Sus scrofa ATP6V1C1 (V-type proton ATPase subunit C)

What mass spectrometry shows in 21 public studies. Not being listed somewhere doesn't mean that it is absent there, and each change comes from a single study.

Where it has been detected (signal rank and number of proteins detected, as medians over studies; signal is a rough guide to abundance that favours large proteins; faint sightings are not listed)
- cerebral cortex [rank 200 of 4600 (1 study)]
- caudate nucleus [rank 240 of 5100 (1 study)]
- kidney [rank 320 of 3300 (1 study)]
- pituitary gland [rank 1000 of 6400 (1 study)]
- pancreatic ductal organoids [rank 1200 of 8300 (1 study)]
- lung [rank 980 of 2800 (2 studies, 340 to 1600)]
- anterior pituitary cells [rank 1500 of 6400 (1 study)]
- peripheral blood mononuclear cells [rank 1200 of 2800 (1 study)]
- pancreas [rank 2000 of 6500 (2 studies)]
- lung [rank 2000 of 6100 (1 study)]
- airway leukocytes [rank 1500 of 2400 (1 study)]
- IPEC-J2 cells [rank 1400 of 2000 (1 study)]
- IPEC-J2 cells (Sus scrofa with Salmonella enterica) [rank 1400 of 2100 (1 study)]
- endometrium [rank 2200 of 5100 (1 study)]
- heart left ventricle [rank 1900 of 3500 (1 study)]
- proximal colon [rank 2000 of 3500 (1 study)]
- lung lower lobe [rank 1900 of 3200 (1 study)]
- liver [rank 2600 of 5600 (1 study)]
- lung upper lobe [rank 1900 of 2900 (1 study)]
- cecum [rank 2200 of 3500 (1 study)]
- distal colon [rank 2100 of 3200 (1 study)]
- longissimus dorsi muscle [rank 2700 of 5100 (1 study)]
- duodenum [rank 2300 of 3500 (1 study)]
- granulosa cells [rank 2600 of 4300 (1 study)]
- left atrium [rank 3400 of 5200 (1 study)]